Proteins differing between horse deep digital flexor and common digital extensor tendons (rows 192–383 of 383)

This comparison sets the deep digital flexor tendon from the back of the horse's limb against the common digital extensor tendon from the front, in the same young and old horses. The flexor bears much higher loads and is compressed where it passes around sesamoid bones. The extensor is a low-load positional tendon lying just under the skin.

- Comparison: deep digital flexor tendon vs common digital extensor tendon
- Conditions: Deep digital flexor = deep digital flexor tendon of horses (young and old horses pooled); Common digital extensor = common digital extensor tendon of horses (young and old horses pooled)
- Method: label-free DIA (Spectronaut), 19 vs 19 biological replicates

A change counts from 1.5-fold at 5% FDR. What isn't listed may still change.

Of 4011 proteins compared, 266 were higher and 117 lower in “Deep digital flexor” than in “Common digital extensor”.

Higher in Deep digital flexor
Alpha-1,4 glucan phosphorylase (PYGM) [A0A3Q2H1H4]: 2.2-fold; CKLF like MARVEL transmembrane domain containing 7 (CMTM7) [A0A9L0T2C2]: 2.2-fold; Phospholipid scramblase 3 (PLSCR3) [A0A9L0RZY7]: 2.1-fold; Keratin, type II cytoskeletal 8 (KRT8) [A0A5F5PVN6]: 2.1-fold; Complement factor I (CFI) [A0A9L0RE17]: 2.1-fold; Glutathione peroxidase (GPX3) [A0A9L0SW24]: 2.1-fold; Biglycan (BGN) [O46403]: 2.1-fold; Collagen type IV alpha 2 chain (COL4A2) [A0A3Q2I3N3]: 2.1-fold; Fibrinogen gamma chain (FGG) [F6W2Y1]: 2.1-fold; TNF alpha induced protein 8 like 3 (TNFAIP8L3) [F6QWM5]: 2-fold; ATP synthase F(0) complex subunit 8 (MT-ATP8) [P48663]: 2-fold; Collagen type III alpha 1 chain (COL3A1) [A0A9L0T3T3]: 2-fold; Fibrinogen beta chain (FGB) [F6PH38]: 2-fold; Protein phosphatase 3 regulatory subunit B, alpha (PPP3R1) [A0A3Q2H6M8]: 2-fold; Superoxide dismutase (SOD2) [A0A9L0S7T2]: 2-fold; 1-phosphatidylinositol 4-kinase (PI4KA) [A0A3Q2H786]: 2-fold; Trophoblast glycoprotein (TPBG) [A0A9L0RV36]: 2-fold; Carbonic anhydrase (CA1) [F6ZBG0]: 2-fold; Erythrocyte membrane protein band 4.2 (EPB42) [F6ZDW1]: 2-fold; ANKH inorganic pyrophosphate transport regulator (ANKH) [A0A3Q2HLR9]: 2-fold; Receptor expression-enhancing protein (REEP3) [A0A5F5PGN8]: 2-fold; Nucleoporin NDC1 (NDC1) [A0A9L0SNI1]: 1.9-fold.
Globin A1 (HBB) [F6RDD3]: 1.9-fold; Prosaposin (PSAP) [F6YQM5]: 1.9-fold; Neuropilin (NRP2) [F6RB67]: 1.9-fold; 1,4-alpha-glucan-branching enzyme (GBE1) [Q6EAS5]: 1.9-fold; Peroxidasin (PXDN) [A0A9L0TF86]: 1.9-fold; Argininosuccinate synthase (ASS1) [A0A3Q2HY00]: 1.9-fold; Chondroitin sulfate proteoglycan 4 (CSPG4) [F6T201]: 1.9-fold; Fibrinogen alpha chain (FGA) [A0A3Q2HTG2]: 1.9-fold; Desmoplakin (DSP) [F6ZV64]: 1.9-fold; Metal cation symporter ZIP14 (SLC39A14) [A0A3Q2H807]: 1.9-fold; 10-formyltetrahydrofolate dehydrogenase (ALDH1L2) [A0A9L0SU25]: 1.9-fold; Microtubule associated protein RP/EB family member 3 (MAPRE3) [F6YL75]: 1.9-fold; Filaggrin 2 (FLG2) [A0A3Q2GT41]: 1.9-fold; Alpha-crystallin B chain (CRYAB) [F6SYI2]: 1.9-fold; Mitochondrial import inner membrane translocase subunit (TIMM9) [F6Y4H1]: 1.9-fold; Atlastin-1 (ATL1) [A0A9L0S3V5]: 1.9-fold; CAD protein (CAD) [A0A3Q2HXE5]: 1.9-fold; Semaphorin-3C (SEMA3C) [A0A9L0RCX2]: 1.9-fold; Charged multivesicular body protein 2a (CHMP2A) [F6PUX8]: 1.9-fold; Complement C2 (C2) [A0A3Q2IDE0]: 1.9-fold; Grancalcin (GCA) [F7BK61]: 1.9-fold; Ig-like domain-containing protein (LOC100061707) [A0A3Q2GX00]: 1.9-fold.
Gap junction protein (GJA1) [F6SK35]: 1.8-fold; C4a anaphylatoxin (LOC100059239) [A0A9L0R7H5]: 1.8-fold; Vesicle-associated membrane protein 2 (VAMP2) [A0A5F5PLH1]: 1.8-fold; Metallothionein-1B (P02801): 1.8-fold; Apolipoprotein E (APOE) [F6VBP9]: 1.8-fold; Carbonic anhydrase (CA2) [F6YS25]: 1.8-fold; very-long-chain enoyl-CoA reductase (TECR) [F7A8M7]: 1.8-fold; Fibroblast growth factor (FGF2) [F7C680]: 1.8-fold; NADH-ubiquinone oxidoreductase chain 1 (MT-ND1) [P48652]: 1.8-fold; ArfGAP with SH3 domain, ankyrin repeat and PH domain 2 (ASAP2) [F6WHN4]: 1.8-fold; Protein RER1 (RER1) [A0A9L0RCP0]: 1.8-fold; Peptidoglycan recognition protein 2 (A0A3Q2HAH3): 1.8-fold; alpha-1,2-Mannosidase (MAN1A1) [A0A9L0R472]: 1.8-fold; Migration and invasion enhancer 1 (MIEN1) [A0A5F5PVX9]: 1.8-fold; Zinc finger CCCH-type containing 18 (ZC3H18) [F7BE01]: 1.8-fold; Polypeptide N-acetylgalactosaminyltransferase (GALNT16) [A0A3Q2LC78]: 1.8-fold; Junction plakoglobin (JUP) [A0A5F5Q220]: 1.8-fold; Tetraspanin (TSPAN6) [A0A5F5Q142]: 1.8-fold; Platelet glycoprotein 4 (CD36) [A0A3Q2HEK3]: 1.8-fold; Fibroblast growth factor (FGF7) [F6TLF7]: 1.8-fold; Thymosin beta-10 (TMSB10) [P63314]: 1.8-fold; 11-beta-hydroxysteroid dehydrogenase 1 (HSD11B1) [A0A9L0T8P6]: 1.8-fold.
Bax inhibitor 1 (TMBIM6) [F7BJX2]: 1.8-fold; Syndecan (SDC2) [F6U5M0]: 1.8-fold; Large ribosomal subunit protein eL38 (RPL38) [A0A9L0RY69]: 1.8-fold; Inter-alpha-trypsin inhibitor heavy chain H3 (ITIH3) [F7AE68]: 1.8-fold; Matrilin 2 (MATN2) [A0A5F5PRJ3]: 1.8-fold; Hyaluronan and proteoglycan link protein 3 (HAPLN3) [A0A5F5PRS6]: 1.8-fold; Globin B2 (GLNB2) [A0A1K0FUK6]: 1.8-fold; Glycogen debranching enzyme (AGL) [A8BQB4]: 1.8-fold; Myotrophin (MTPN) [A0A3Q2I4Z5]: 1.8-fold; Mitochondrial ribosomal protein S36 (MRPS36) [A0A9L0RGB4]: 1.8-fold; Fibulin 7 (FBLN7) [F6WD07]: 1.8-fold; Collagen type XXI alpha 1 chain (COL21A1) [F6S2J9]: 1.7-fold; Sodium/nucleoside cotransporter (LOC100054260) [F6ZTL0]: 1.7-fold; Solute carrier family 12 member 4 (SLC12A4) [A0A5F5PXV8]: 1.7-fold; ADAMTS like 4 (ADAMTSL4) [A0A9L0T191]: 1.7-fold; Complex 1 LYR protein domain-containing protein (LYRM4) [A0A9L0QX90]: 1.7-fold; Golgin subfamily A member 7 (GOLGA7) [A0A9L0RPR6]: 1.7-fold; Collagen type VI alpha 2 chain (COL6A2) [A0A9L0T114]: 1.7-fold; Translocating chain-associated membrane protein 1 (LACTB2) [A0A5F5Q0X1]: 1.7-fold; Secreted frizzled-related protein 3 (FRZB) [F6WNV3]: 1.7-fold; Fatty acid-binding protein, adipocyte (FABP4) [A0A3Q2L425]: 1.7-fold; Gamma-sarcoglycan (SGCG) [A0A9L0RHI5]: 1.7-fold.
Integrin beta (ITGB5) [A0A3Q2IDN7]: 1.7-fold; Enhancer of rudimentary homolog (ERH) [A0A9L0TQ11]: 1.7-fold; Ubiquitin-associated domain-containing protein 1 (UBAC1) [F7BE56]: 1.7-fold; Matrix remodeling associated 7 (MXRA7) [A0A9L0T5L5]: 1.7-fold; cholestenol Delta-isomerase (EBP) [F6YVN4]: 1.7-fold; Neuronal membrane glycoprotein M6-a (GPM6A) [F6WJF3]: 1.7-fold; CD81 molecule (CD81) [F6Q9S8]: 1.7-fold; MBL associated serine protease 2 (MASP2) [F6YAM5]: 1.7-fold; Lysyl oxidase homolog (LOX) [A0A3Q2H482]: 1.7-fold; SPARC related modular calcium binding 1 (SMOC1) [A0A5F5PLF7]: 1.7-fold; Pre-mRNA processing factor 8 (PRPF8) [F6RNK0]: 1.7-fold; Nebulette (NEBL) [F7CK56]: 1.7-fold; Syndecan binding protein (SDCBP) [F7CW51]: 1.7-fold; Ribosomal protein L19 (A0A9L0T8M5): 1.7-fold; Cartilage intermediate layer protein (CILP) [F7C2J3]: 1.7-fold; Secreted frizzled-related protein 1 (SFRP1) [A0A3Q2LJ28]: 1.7-fold; Ferric oxidoreductase domain-containing protein (STEAP1) [F6TQN7]: 1.7-fold; Elastin microfibril interfacer 2 (EMILIN2) [A0A9L0TJ16]: 1.7-fold; Lysosomal cobalamin transport escort protein LMBD1 (LMBRD1) [A0A3Q2H673]: 1.7-fold; C1q and TNF related 7 (C1QTNF7) [F6WEY6]: 1.7-fold; Complement C1q subcomponent subunit A (C1QA) [A0A9L0RPF6]: 1.7-fold; Alpha-L-fucosidase (FUCA1) [F6SS69]: 1.7-fold.
Complement C5 (C5) [A0A9L0RMF3]: 1.6-fold; Programmed cell death 6 (PDCD6) [A0A9L0RZ59]: 1.6-fold; Annexin (LOC100052045) [A0A5F5Q0A5]: 1.6-fold; Collagen type XI alpha 1 chain (COL11A1) [A0A5F5PZG0]: 1.6-fold; BLOC-1 related complex subunit 6 (BORCS6) [A0A9L0TD05]: 1.6-fold; Cytochrome c oxidase subunit 5A, mitochondrial (COX5A) [A0A5F5Q0G4]: 1.6-fold; ATP synthase-coupling factor 6, mitochondrial (A0A9L0R3Z9): 1.6-fold; 10-formyltetrahydrofolate dehydrogenase (ALDH1L1) [H9H007]: 1.6-fold; Large ribosomal subunit protein eL28 (RPL28) [A0A9L0RPN6]: 1.6-fold; Cytoplasmic FMR1-interacting protein (CYFIP2) [A0A3Q2L5Q4]: 1.6-fold; Ferritin heavy chain (FTH1) [Q8MIP0]: 1.6-fold; Synaptogyrin (SYNGR2) [F6WKC9]: 1.6-fold; Dynein cytoplasmic 1 heavy chain 1 (DYNC1H1) [A0A9L0TRH1]: 1.6-fold; High mobility group nucleosome binding domain 1 (HMGN1) [A0A9L0S4V0]: 1.6-fold; Oligosaccharyltransferase complex subunit (OSTC) [A0A9L0RX84]: 1.6-fold; Growth arrest specific 1 (GAS1) [A0A9L0R3U8]: 1.6-fold; Serpin family A member 10 (SERPINA10) [F6SUS2]: 1.6-fold; Monocarboxylate transporter 1 (SLC16A1) [A0A3Q2HUY7]: 1.6-fold; Cytochrome c oxidase subunit NDUFA4 (NDUFA4) [F6ZIP2]: 1.6-fold; folate gamma-glutamyl hydrolase (GGH) [A0A9L0RJD6]: 1.6-fold; Collagen type IV alpha 1 chain (COL4A1) [A0A9L0SYP8]: 1.6-fold; Phosphatidate cytidylyltransferase (CDS2) [A0A9L0SZQ6]: 1.6-fold.
Alpha-1,4 glucan phosphorylase (PYGB) [F6ZD04]: 1.6-fold; Phosphatidylinositol-4,5-bisphosphate 4-phosphatase (PIP4P1) [A0A9L0RJW9]: 1.6-fold; Cleavage stimulation factor subunit 3 (CSTF3) [A0A9L0RQZ4]: 1.6-fold; Immunoglobulin heavy constant mu (IGHM) [A0A3Q2H908]: 1.6-fold; Lipocalin 2 (LCN2) [A0A9L0SSR4]: 1.6-fold; RAD50 double strand break repair protein (RAD50) [F7AR56]: 1.6-fold; Tetraspanin (TSPAN8) [H9H043]: 1.6-fold; 60S ribosomal protein L32 (RPL32) [A0A9L0SPZ7]: 1.6-fold; Collagen type XV alpha 1 chain (COL15A1) [F6Q947]: 1.6-fold; Nidogen 2 (NID2) [F6VYL1]: 1.6-fold; Major facilitator superfamily domain containing 10 (MFSD10) [F6PLE7]: 1.6-fold; Sorting nexin family member 21 (SNX21) [F6YDL0]: 1.6-fold; Transmembrane BAX inhibitor motif containing 1 (TMBIM1) [A0A9L0R6H8]: 1.6-fold; Sorbin and SH3 domain containing 1 (SORBS1) [A0A5F5Q3H8]: 1.6-fold; Ribonuclease 4 (RNASE4) [F7ATC2]: 1.6-fold; Uncharacterized protein (LOC100068317) [A0A3Q2KXN9]: 1.6-fold; Claudin domain containing 1 (CLDND1) [A0A9L0SMY3]: 1.6-fold; Wiskott-Aldrich syndrome protein family member (WASF2) [A0A9L0T0E5]: 1.6-fold; bis(5'-adenosyl)-triphosphatase (ENPP4) [F6RYF9]: 1.5-fold; S100 calcium binding protein A13 (S100A13) [F6YZ13]: 1.5-fold; AE binding protein 1 (AEBP1) [F7C2Y5]: 1.5-fold; Heat shock protein beta-1 (HSPB1) [A0A3Q2GTN6]: 1.5-fold.
Transcobalamin-2 (TCN2) [A0A9L0TR27]: 1.5-fold; Translation machinery-associated protein 7 (TMA7) [A0A5F5Q056]: 1.5-fold; Ferritin light chain (FTL) [P02791]: 1.5-fold; SH3 domain-binding glutamic acid-rich-like protein 3 (SH3BGRL3) [A0A9L0S747]: 1.5-fold; Transmembrane protein 97 (TMEM97) [A0A9L0RZI0]: 1.5-fold; Prefoldin subunit 6 (PFDN6) [A0A9L0TDT4]: 1.5-fold; Hemoglobin subunit alpha (HBA) [P01958]: 1.5-fold; Coagulation factor X (F10) [F6TDH5]: 1.5-fold; Nuclear mitotic apparatus protein 1 (NUMA1) [A0A9L0S6T0]: 1.5-fold; Small ribosomal subunit protein uS4 (RPS9) [A0A9L0RA62]: 1.5-fold; Protocadherin gamma subfamily C, 5 (PCDHGC5) [A0A5F5PZ67]: 1.5-fold; glycerophosphocholine cholinephosphodiesterase (ENPP6) [F7B9I7]: 1.5-fold; Arylsulfatase A (ARSA) [F7CJW5]: 1.5-fold; UTP--glucose-1-phosphate uridylyltransferase (UGP2) [A0A3Q2I375]: 1.5-fold; dimethylargininase (DDAH1) [A0A3Q2GZF3]: 1.5-fold; ATP-dependent 6-phosphofructokinase (PFKL) [A0A9L0S0F5]: 1.5-fold.

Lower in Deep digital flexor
threonine--tRNA ligase (TARS2) [F7CP98]: 1.6-fold; Ribosomal RNA-processing protein 43 (EXOSC8) [A0A9L0TE21]: 1.6-fold; Hypoxanthine phosphoribosyltransferase (HPRT1) [F6SZG4]: 1.6-fold; Dynein light chain Tctex-type 3 (DYNLT3) [F6RHT2]: 1.6-fold; Fibulin 5 (FBLN5) [A0A3Q2HNH8]: 1.6-fold; Nucleolar and coiled-body phosphoprotein 1 (NOLC1) [F6SIH2]: 1.5-fold; Chromosome 7 C11orf54 homolog (C7H11orf54) [A0A9L0RJN7]: 1.5-fold; 40S ribosomal protein S12 (RPS12) [A0A3Q2I8Q1]: 1.5-fold; Thrombospondin 2 (THBS2) [A0A9L0R910]: 1.5-fold; Retinol binding protein 2 (RBP2) [F7BYU6]: 1.5-fold.
Galectin (LGALS1) [A0A9L0R105]: 1.5-fold; ETHE1 persulfide dioxygenase (ETHE1) [F7CNI8]: 1.5-fold; HECT-type E3 ubiquitin transferase (NEDD4L) [F6WJX8]: 1.5-fold; Spermine synthase (SMS) [A0A9L0R8D9]: 1.5-fold; Cofilin-1 (CFL1) [F7DXG8]: 1.5-fold; Gamma-glutamyltransferase 5 (GGT5) [A0A9L0RLZ1]: 1.5-fold; H1.5 linker histone, cluster member (H1-5) [A0A9L0TDX4]: 1.5-fold; Prostaglandin reductase 3 (PTGR3) [F6W1Z7]: 1.5-fold; Four and a half LIM domains 3 (FHL3) [A0A9L0S576]: 1.5-fold; Acyl-CoA thioesterase 13 (ACOT13) [A0A3Q2HGG3]: 1.5-fold.
palmitoyl-CoA hydrolase (ACOT8) [A0A3Q2GVP6]: 1.5-fold; GOLD domain-containing protein (A0A3Q2H7D9): 1.5-fold.